Mus musculus Secretory carrier-associated membrane protein 5 (Scamp5) [Q9JKD3]

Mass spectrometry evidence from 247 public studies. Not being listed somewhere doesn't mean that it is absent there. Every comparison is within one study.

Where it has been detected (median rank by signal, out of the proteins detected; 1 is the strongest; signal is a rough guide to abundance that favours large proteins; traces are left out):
- primary neurons; rank 160 of 9200 (1 study)
- frontal cortex; rank 350 of 5400 (2 studies, 150 to 540)
- rod photoreceptors; rank 170 of 1100 (1 study)
- cone photoreceptors; rank 220 of 1100 (1 study)
- brainstem; rank 490 of 5000 (2 studies, 380 to 610)
- corpus callosum; rank 540 of 5100 (2 studies, 430 to 660)
- hypothalamus; rank 520 of 3900 (9 studies, middle half 440 to 760)
- cerebellum; rank 660 of 6000 (9 studies, middle half 420 to 760)
- hippocampus; rank 570 of 4300 (41 studies, middle half 370 to 850)
- cortical neurons; rank 660 of 5400 (6 studies, 470 to 3100)
- retina; rank 640 of 4400 (13 studies, middle half 440 to 880)
- midbrain; rank 680 of 5100 (1 study)
- striatum; rank 810 of 5400 (8 studies, middle half 570 to 1100)
- cultured hippocampal neurons; rank 780 of 4400 (1 study)
- cerebral cortex; rank 860 of 5000 (13 studies, middle half 370 to 1500)
- prefrontal cortex; rank 960 of 5600 (4 studies, 870 to 1300)
- caudate putamen; rank 510 of 1500 (1 study)
- medial prefrontal cortex; rank 670 of 2400 (1 study)
- cortex; rank 800 of 3400 (4 studies, 250 to 830)
- hippocampal neurons; rank 1200 of 7300 (2 studies, 930 to 1500)
- hippocampal CA pyramidal cell layer; rank 880 of 3800 (1 study)
- brain; rank 1000 of 5000 (42 studies, middle half 610 to 1300)
- dentate gyrus; rank 960 of 3800 (2 studies, 210 to 1700)
- medial forebrain bundle; rank 610 of 1500 (1 study)
- nucleus accumbens; rank 690 of 1900 (3 studies, 580 to 740)
- ventral tegmental area; rank 970 of 3200 (1 study)
- thalamus; rank 1200 of 5200 (2 studies, 580 to 1900)
- olfactory bulb; rank 1100 of 3600 (3 studies, 180 to 1200)
- spinal cord; rank 1000 of 3400 (4 studies, 930 to 1200)
- ventral mesencephalon; rank 690 of 1500 (1 study)
- mini-oocytes; rank 1500 of 6000 (1 study)
- oocytes; rank 1100 of 3600 (3 studies, 780 to 1300)
- late 1-cell embryo; rank 1400 of 5200 (2 studies, 1100 to 1700)
- dentate gyrus granule cell layer; rank 1200 of 3700 (1 study)
- mixed forebrain culture; rank 1200 of 3300 (1 study)
- MII oocytes; rank 1500 of 5200 (3 studies, 1100 to 1600)
- forebrain; rank 1800 of 7600 (1 study)
- motor cortex; rank 970 of 2100 (1 study)
- full-grown oocytes; rank 1400 of 3800 (2 studies, 1200 to 1500)
- spinal cord stem cell cultures; rank 1600 of 4900 (1 study)
- neural retina; rank 1800 of 6200 (2 studies, 1100 to 2600)
- astrocytes; rank 1800 of 6200 (1 study)
- late 2-cell embryo; rank 1700 of 5200 (2 studies, 1600 to 1900)
- gastric epithelial cells; rank 1700 of 4400 (1 study)
- hippocampal slice culture; rank 1100 of 1700 (1 study)
- dorsal root ganglion; rank 2600 of 7600 (2 studies, 2500 to 2700)
- circle of Willis; rank 2000 of 4000 (1 study)
- microglia; rank 2500 of 6000 (7 studies, 1000 to 3000)
- sciatic nerve; rank 2700 of 6700 (4 studies, 1300 to 3700)
- pancreatic islets; rank 3400 of 8500 (2 studies, 1900 to 4800)
- Neuro-2a cells; rank 3100 of 7200 (2 studies, 1800 to 4500)
- intestine; rank 3100 of 6200 (2 studies, 1900 to 4400)
- hippocampal graft (Homo sapiens with Mus musculus); rank 3500 of 7600 (1 study)
- liver sinusoidal endothelial cells; rank 3200 of 6500 (1 study)
- cultured microglia; rank 3500 of 7000 (1 study)
- B16 cells; rank 3200 of 5600 (1 study)
- liver; rank 4100 of 8700 (4 studies, 600 to 5300)
- subcutaneous adipose tissue; rank 4200 of 8700 (1 study)
- kidney; rank 3800 of 6600 (8 studies, middle half 3500 to 4500)
- spinal cord neural stem cells; rank 3500 of 5400 (1 study)
- visceral adipose tissue; rank 4500 of 8700 (1 study)
- colon; rank 4800 of 9400 (2 studies, 4000 to 5700)
- splenic red pulp macrophages; rank 4100 of 6400 (1 study)
- skin fibroblasts; rank 3700 of 5400 (1 study)
- gonadal white adipocytes; rank 4500 of 7600 (1 study)
- cortical astrocytes; rank 4200 of 6500 (1 study)
- brain endothelial cells; rank 4500 of 7200 (1 study)
- bone marrow-derived macrophages; rank 4200 of 6400 (2 studies, 4000 to 4400)
- B16-F10 cells; rank 4600 of 7400 (1 study)
- stomach; rank 4700 of 7700 (3 studies, 4700 to 5500)
- MIN6 cells; rank 4900 of 8300 (1 study)
- colon epithelial cells; rank 4500 of 6800 (3 studies, 2800 to 4700)
- large intestine; rank 4800 of 7300 (1 study)
- CD8+ T cells; rank 5100 of 7700 (1 study)
- spinal cord macrophages; rank 5600 of 8400 (1 study)

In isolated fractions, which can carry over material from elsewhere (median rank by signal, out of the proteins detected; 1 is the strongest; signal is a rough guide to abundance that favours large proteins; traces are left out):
- hippocampus, cytosol; rank 270 of 7800 (1 study)
- cortical neuron neurites, neurites; rank 220 of 4500 (1 study)
- retina, membranes; rank 240 of 4200 (1 study)
- cerebral cortex, cytosol; rank 350 of 8200 (1 study)
- cortical neuron soma, soma; rank 310 of 5800 (1 study)
- hippocampus, synaptosomes; rank 300 of 4800 (5 studies, 170 to 510)
- cerebral cortex, synaptosomes; rank 390 of 6400 (2 studies, 220 to 560)
- hippocampus, P2 membrane fraction; rank 260 of 2900 (1 study)
- hippocampus, autophagic vesicles; rank 260 of 1800 (1 study)
- brain, synaptosomes; rank 320 of 1800 (1 study)
- striatum synaptosomes, synaptosomes; rank 400 of 2500 (1 study)
- cerebral cortex, synaptoneurosomes; rank 740 of 5500 (2 studies, 540 to 940)
- striatum, synaptosomes; rank 980 of 7800 (1 study)
- brain, mitochondria; rank 580 of 2500 (2 studies, 350 to 820)
- synaptosomes; rank 720 of 3000 (1 study)
- brain, membranes; rank 960 of 4000 (2 studies, 580 to 1300)
- frontal cortex, synaptosomes; rank 860 of 3100 (1 study)
- brain and spinal cord, myelin; rank 1300 of 4400 (1 study)
- brain microvessels, microvascular fragments; rank 2200 of 9100 (1 study)

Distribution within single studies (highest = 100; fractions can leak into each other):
- brain 100, kidney 9, liver 8
- MII oocytes 100, late 1-cell embryo 81, late 2-cell embryo 72, 8-cell embryo 67, down to blastocyst 27
- cultured microglia 100, microglia 29, BV-2 cells 7
- brain 100, liver 20, kidney 12
- brain 100, stomach 4, large intestine 3, kidney 3, down to lung 2
- dorsal spinal cord 100, sciatic nerve 19
- hippocampus 100, frontal cortex 72, olfactory bulb 58, tectum 54, down to cerebellum 39

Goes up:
- brain of C57BL/6J mice | 4 weeks vs 1 week of age | 2.4x (n=9)
- primary hepatocytes isolated from mouse liver, cultured | Lrrc58 siRNA B vs scramble siRNA | 1.4x (n=5)
- inguinal white adipose tissue of adult male C57BL/6J mice | high-fat diet-induced obesity vs chow-fed control | quantified only in high-fat diet (n=5)
- lung tissue of mice | bleomycin-induced fibrosis at day 28 vs healthy day 0 | 1.8x (n=4)
- quiescent primary lung fibroblasts from mice, grown to confluence in culture | 32 °C vs 37 °C, both in 350 mOsm/l medium | 1.7x (n=2)
- neocortex lysate of CD-1 mice | P0 vs E17 | 1.9x (n=3)
- oocytes isolated from mouse ovaries | postnatal day 5 vs day 2 | 7.4x (n=6)

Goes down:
- EpCAM+ colonic epithelial cells sorted from distal colon of C57BL/6 mice | wild-type C. rodentium-attached cells (6 dpi) vs uninfected | 1.8x (n=3)
- EpCAM+ colonic epithelial cells sorted from distal colon of C57BL/6 mice | CRM12 C. rodentium-attached cells (6 dpi) vs uninfected | 1.4x (n=3)
- intestinal epithelial cells isolated from the colon of mice | wild-type Citrobacter rodentium infection vs uninfected | 1.7x (n=2)
- liver of male C57BL/6 mice | NPLC0393 vs no NPLC0393, both with CCl4 | 1.6x (n=3)
- mouse macrophages in culture | Neisseria OMVs (50 µg/mL, 24 h) vs PBS | 1.6x (n=3)
- mouse oocytes and preimplantation embryos | morula vs 8-cell embryo | 1.8x (n=3)

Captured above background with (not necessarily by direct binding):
- streptavidin pull-downs of biotinylated proteins from isolated cortical blood vessels of adult mice with astrocyte-specific AAV expression | astrocyte TurboID endfoot pull-down vs tdTomato control pull-down, both PBS-injected | 3.3x (n=3)
- streptavidin pull-downs of biotinylated proteins from isolated cortical blood vessels of adult mice with astrocyte-specific AAV expression | astrocyte TurboID endfoot pull-down vs tdTomato control pull-down, both LPS-injected | 9.9x (n=3)
- streptavidin pull-downs from brainstem of adult mice | TH-Cre;Rosa26-TurboID biotinylated-protein pull-down vs wild-type without TurboID | quantified only in TurboID mice (n=3)

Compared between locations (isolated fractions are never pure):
- Mus musculus | brain capillary fraction vs whole brain lysate | 6.7x lower (n=4)
- Mus musculus | cerebellum vs frontal cortex | 1.9x lower (n=8)
- Mus musculus | dorsal spinal cord vs dorsal root ganglia | 5.6x higher (n=6)
- Mus musculus | kidney vs brain | 11x lower (n=2)
- Mus musculus | kidney vs brain | 8.2x lower (n=2)
- Mus musculus | liver vs brain | 12x lower (n=2)
- Mus musculus | liver vs brain | 5.1x lower (n=2)
- Mus musculus | outer nuclear layer vs photoreceptor segments, in control mice | 1.6x higher (n=6)